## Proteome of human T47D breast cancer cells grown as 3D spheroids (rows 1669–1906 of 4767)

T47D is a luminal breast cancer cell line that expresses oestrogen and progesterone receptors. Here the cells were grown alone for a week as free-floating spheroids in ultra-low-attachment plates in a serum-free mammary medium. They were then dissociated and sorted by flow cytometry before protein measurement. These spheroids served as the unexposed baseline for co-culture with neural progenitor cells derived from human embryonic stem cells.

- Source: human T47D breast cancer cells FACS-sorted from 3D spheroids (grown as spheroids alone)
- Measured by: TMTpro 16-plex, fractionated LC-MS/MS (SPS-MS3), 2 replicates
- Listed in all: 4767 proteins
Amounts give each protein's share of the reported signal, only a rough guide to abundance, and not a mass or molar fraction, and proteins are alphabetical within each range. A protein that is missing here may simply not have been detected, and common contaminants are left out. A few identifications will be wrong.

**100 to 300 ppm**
- AASDHPPT, L-aminoadipate-semialdehyde dehydrogenase-phosphopantetheinyl transferase
- ABI1, Abl interactor 1
- ACOT13, Acyl-coenzyme A thioesterase 13
- ACP1, Low molecular weight phosphotyrosine protein phosphatase
- AK3, GTP:AMP phosphotransferase AK3, mitochondrial
- AK4, Adenylate kinase 4, mitochondrial
- AKAP13, A-kinase anchor protein 13
- AKAP8L, A-kinase anchor protein 8-like
- AP1G2, AP-1 complex subunit gamma-like 2
- ATP6V1G1, V-type proton ATPase subunit G 1
- BOLA2, BolA-like protein 2
- BUD31, Protein BUD31 homolog
- CA12, Carbonic anhydrase 12
- CALM2, Calmodulin-2
- CARS2, Probable cysteine--tRNA ligase, mitochondrial
- CASK, Peripheral plasma membrane protein CASK
- CCDC134, Coiled-coil domain-containing protein 134
- CCDC9, Coiled-coil domain-containing protein 9
- CHMP1A, Charged multivesicular body protein 1a
- CLNS1A, Methylosome subunit pICln
- CLPX, ATP-dependent clpX-like chaperone, mitochondrial
- COG8, Conserved oligomeric Golgi complex subunit 8
- CWC15, Spliceosome-associated protein CWC15 homolog
- CZIB, CXXC motif containing zinc binding protein
- DBI, Acyl-CoA-binding protein
- DDI2, Protein DDI1 homolog 2
- DDX41, Probable ATP-dependent RNA helicase DDX41
- DHX30, ATP-dependent RNA helicase DHX30
- DMD, Dystrophin
- DPH5, Diphthine methyl ester synthase
- DRG2, Developmentally-regulated GTP-binding protein 2
- ELP3, Elongator complex protein 3
- ENO2, Gamma-enolase
- EXOC3, Exocyst complex component 3
- FAM91A1, Protein FAM91A1
- FAU, Ubiquitin-like FUBI-ribosomal protein eS30 fusion protein
- FDXR, NADPH:adrenodoxin oxidoreductase, mitochondrial
- FNBP1L, Formin-binding protein 1-like
- FSCN1, Fascin
- FYCO1, FYVE and coiled-coil domain-containing protein 1
- GAK, Cyclin-G-associated kinase
- GBE1, 1,4-alpha-glucan-branching enzyme
- GCLC, Glutamate--cysteine ligase catalytic subunit
- GMPPA, Mannose-1-phosphate guanylyltransferase regulatory subunit alpha
- GNB2, Guanine nucleotide-binding protein G(I)/G(S)/G(T) subunit beta-2
- GOLPH3, Golgi phosphoprotein 3
- GRPEL1, GrpE protein homolog 1, mitochondrial
- GTF2F2, General transcription factor IIF subunit 2
- H6PD, GDH/6PGL endoplasmic bifunctional protein
- HGH1, Protein HGH1 homolog
- HID1, Protein HID1
- HINT1, Adenosine 5'-monophosphoramidase HINT1
- IGF2R, Cation-independent mannose-6-phosphate receptor
- INPPL1, Phosphatidylinositol 3,4,5-trisphosphate 5-phosphatase 2
- IRF2BP2, Interferon regulatory factor 2-binding protein 2
- ITSN1, Intersectin-1
- KDM3B, Lysine-specific demethylase 3B
- KPNA1, Importin subunit alpha-5
- L1RE1, LINE-1 retrotransposable element ORF1 protein
- LARP4, La-related protein 4
- LARS2, Leucine--tRNA ligase, mitochondrial
- MANF, Mesencephalic astrocyte-derived neurotrophic factor
- MAPRE3, Microtubule-associated protein RP/EB family member 3
- MED1, Mediator of RNA polymerase II transcription subunit 1
- MLPH, Melanophilin
- MPST, 3-mercaptopyruvate sulfurtransferase
- MRPL15, Large ribosomal subunit protein uL15m
- MRPL19, Large ribosomal subunit protein bL19m
- MRPL39, Large ribosomal subunit protein mL39
- MRPL45, Large ribosomal subunit protein mL45
- MRPS31, Small ribosomal subunit protein mS31
- MRPS7, Small ribosomal subunit protein uS7m
- MRRF, Ribosome-recycling factor, mitochondrial
- MTHFD1L, Monofunctional C1-tetrahydrofolate synthase, mitochondrial
- MUC1, Mucin-1
- MYDGF, Myeloid-derived growth factor
- NAA25, N-alpha-acetyltransferase 25, NatB auxiliary subunit
- NCK1, SH2/SH3 adapter protein NCK1
- NCOR2, Nuclear receptor corepressor 2
- NDRG2, Protein NDRG2
- NDRG3, Protein NDRG3
- NEDD4, E3 ubiquitin-protein ligase NEDD4
- NEK7, Serine/threonine-protein kinase Nek7
- NHERF2, Na(+)/H(+) exchange regulatory cofactor NHE-RF2
- NOC2L, Nucleolar complex protein 2 homolog
- NT5DC3, 5'-nucleotidase domain-containing protein 3
- NT5E, 5'-nucleotidase
- NUP50, Nuclear pore complex protein Nup50
- NUP62, Nuclear pore glycoprotein p62
- PAWR, PRKC apoptosis WT1 regulator protein
- PAXX, Protein PAXX
- PCBP1, Poly(rC)-binding protein 1
- PDP1, [Pyruvate dehydrogenase [acetyl-transferring]]-phosphatase 1, mitochondrial
- PIK3R2, Phosphatidylinositol 3-kinase regulatory subunit beta
- PIK3R4, Phosphoinositide 3-kinase regulatory subunit 4
- PLCG1, 1-phosphatidylinositol 4,5-bisphosphate phosphodiesterase gamma-1
- PLXNB2, Plexin-B2
- PPIL4, Peptidyl-prolyl cis-trans isomerase-like 4
- PPP1R8, Nuclear inhibitor of protein phosphatase 1
- PPP2R5C, Serine/threonine-protein phosphatase 2A 56 kDa regulatory subunit gamma isoform
- PPP2R5E, Serine/threonine-protein phosphatase 2A 56 kDa regulatory subunit epsilon isoform
- PPP6C, Serine/threonine-protein phosphatase 6 catalytic subunit
- PQBP1, Polyglutamine-binding protein 1
- PRPS2, Ribose-phosphate pyrophosphokinase 2
- PSMD10, 26S proteasome non-ATPase regulatory subunit 10
- PTGFRN, Prostaglandin F2 receptor negative regulator
- PTK2, Focal adhesion kinase 1
- PTPN12, Tyrosine-protein phosphatase non-receptor type 12
- RAB11FIP1, Rab11 family-interacting protein 1
- RAB1B, Ras-related protein Rab-1B
- RAB4B, Ras-related protein Rab-4B
- RAD21, Double-strand-break repair protein rad21 homolog
- RELCH, RAB11-binding protein RELCH
- RFC2, Replication factor C subunit 2
- RPF2, Ribosome production factor 2 homolog
- RPL28, Large ribosomal subunit protein eL28
- RPRD1A, Regulation of nuclear pre-mRNA domain-containing protein 1A
- RPS5, Small ribosomal subunit protein uS7
- RSL1D1, Ribosomal L1 domain-containing protein 1
- RUFY1, RUN and FYVE domain-containing protein 1
- RWDD1, RWD domain-containing protein 1
- SDF4, 45 kDa calcium-binding protein
- SH3GL1, Endophilin-A2
- SHC1, SHC-transforming protein 1
- SRP9, Signal recognition particle 9 kDa protein
- SRPRA, Signal recognition particle receptor subunit alpha
- SRRM1, Serine/arginine repetitive matrix protein 1
- STXBP2, Syntaxin-binding protein 2
- SYMPK, Symplekin
- TBC1D17, TBC1 domain family member 17
- TBC1D5, TBC1 domain family member 5
- TBCC, Tubulin-specific chaperone C
- TJP3, Tight junction protein ZO-3
- TM9SF4, Transmembrane 9 superfamily member 4
- TMEM263, Transmembrane protein 263
- TOR1A, Torsin-1A
- TRIP13, Pachytene checkpoint protein 2 homolog
- TRMT6, tRNA (adenine(58)-N(1))-methyltransferase non-catalytic subunit TRM6
- TUBA4A, Tubulin alpha-4A chain
- TXNDC9, Thioredoxin domain-containing protein 9
- UBE2L3, Ubiquitin-conjugating enzyme E2 L3
- UBE2M, NEDD8-conjugating enzyme Ubc12
- UBE4A, Ubiquitin conjugation factor E4 A
- UBTF, Nucleolar transcription factor 1
- VDAC2, Non-selective voltage-gated ion channel VDAC2
- VPS4A, Vacuolar protein sorting-associated protein 4A
- XPO5, Exportin-5
- XRCC1, DNA repair protein XRCC1
- ZPR1, Zinc finger protein ZPR1

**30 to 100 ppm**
- ABCF2, ATP-binding cassette sub-family F member 2
- ACYP1, Acylphosphatase-1
- AIP, AH receptor-interacting protein
- ANP32A, Acidic leucine-rich nuclear phosphoprotein 32 family member A
- ARHGDIB, Rho GDP-dissociation inhibitor 2
- ARL3, ADP-ribosylation factor-like protein 3
- ARMH3, Armadillo-like helical domain-containing protein 3
- ARRB1, Beta-arrestin-1
- ASPH, Aspartyl/asparaginyl beta-hydroxylase
- ATP2A2, Sarcoplasmic/endoplasmic reticulum calcium ATPase 2
- BMP2KL, Putative BMP-2-inducible kinase-like protein
- CCDC93, Coiled-coil domain-containing protein 93
- CDC42BPB, Serine/threonine-protein kinase MRCK beta
- CHAMP1, Chromosome alignment-maintaining phosphoprotein 1
- CKAP4, Cytoskeleton-associated protein 4
- CLN5, Bis(monoacylglycero)phosphate synthase CLN5
- CSNK1A1, Casein kinase I isoform alpha
- CWF19L1, CWF19-like protein 1
- DCTN4, Dynactin subunit 4
- DERA, Deoxyribose-phosphate aldolase
- DHTKD1, 2-oxoadipate dehydrogenase complex component E1
- DHX29, ATP-dependent RNA helicase DHX29
- DPYSL5, Dihydropyrimidinase-related protein 5
- EIF2AK2, Interferon-induced, double-stranded RNA-activated protein kinase
- EML4, Echinoderm microtubule-associated protein-like 4
- ERBIN, Erbin
- EXOSC3, Exosome complex component RRP40
- FADD, FAS-associated death domain protein
- FAH, Fumarylacetoacetase
- GALM, Galactose mutarotase
- GLA, Alpha-galactosidase A
- GNL1, Guanine nucleotide-binding protein-like 1
- GRWD1, Glutamate-rich WD repeat-containing protein 1
- HARS2, Histidine--tRNA ligase, mitochondrial
- IFT27, Intraflagellar transport protein 27 homolog
- IGF2BP2, Insulin-like growth factor 2 mRNA-binding protein 2
- LMAN2, Vesicular integral-membrane protein VIP36
- LSM14B, Protein LSM14 homolog B
- METTL26, Methyltransferase-like 26
- MPP7, MAGUK p55 subfamily member 7
- NDE1, Nuclear distribution protein nudE homolog 1
- NELFB, Negative elongation factor B
- NOP58, Nucleolar protein 58
- NUDT4, Diphosphoinositol polyphosphate phosphohydrolase 2
- NUP205, Nuclear pore complex protein Nup205
- PDZD11, PDZ domain-containing protein 11
- PEPD, Xaa-Pro dipeptidase
- POFUT1, GDP-fucose protein O-fucosyltransferase 1
- POLB, DNA polymerase beta
- POLR2G, DNA-directed RNA polymerase II subunit RPB7
- POR, NADPH--cytochrome P450 reductase
- PPP2R2A, Serine/threonine-protein phosphatase 2A 55 kDa regulatory subunit B alpha isoform
- PPP4R2, Serine/threonine-protein phosphatase 4 regulatory subunit 2
- PTBP3, Polypyrimidine tract-binding protein 3
- PUS1, Pseudouridylate synthase 1 homolog
- RAP1A, Ras-related protein Rap-1A
- RASA1, Ras GTPase-activating protein 1
- RING1, E3 ubiquitin-protein ligase RING1
- RIPOR1, Rho family-interacting cell polarization regulator 1
- RNF214, RING finger protein 214
- RNH1, Ribonuclease inhibitor
- RPAP1, RNA polymerase II-associated protein 1
- RPP30, Ribonuclease P protein subunit p30
- RWDD4, RWD domain-containing protein 4
- S100A4, Protein S100-A4
- SFSWAP, Splicing factor, suppressor of white-apricot homolog
- SH3KBP1, SH3 domain-containing kinase-binding protein 1
- SIN3A, Paired amphipathic helix protein Sin3a
- SLTM, SAFB-like transcription modulator
- SMARCC1, SWI/SNF complex subunit SMARCC1
- SMG9, Nonsense-mediated mRNA decay factor SMG9
- SMNDC1, Survival of motor neuron-related-splicing factor 30
- SNU13, Ribonucloprotein
- SRP19, Signal recognition particle 19 kDa protein
- SRSF2, Serine/arginine-rich splicing factor 2
- STAM2, Signal transducing adapter molecule 2
- TCEAL4, Transcription elongation factor A protein-like 4
- THOC1, THO complex subunit 1
- TLE1, Transducin-like enhancer protein 1
- TMED9, Transmembrane emp24 domain-containing protein 9
- TPP1, Tripeptidyl-peptidase 1
- TTC1, Tetratricopeptide repeat protein 1
- UEVLD, Ubiquitin-conjugating enzyme E2 variant 3
- VPS18, Vacuolar protein sorting-associated protein 18 homolog
- VPS25, Vacuolar protein-sorting-associated protein 25
- VPS33A, Vacuolar protein sorting-associated protein 33A
- VPS36, Vacuolar protein-sorting-associated protein 36
- WASF2, Actin-binding protein WASF2
- WDR82, WD repeat-containing protein 82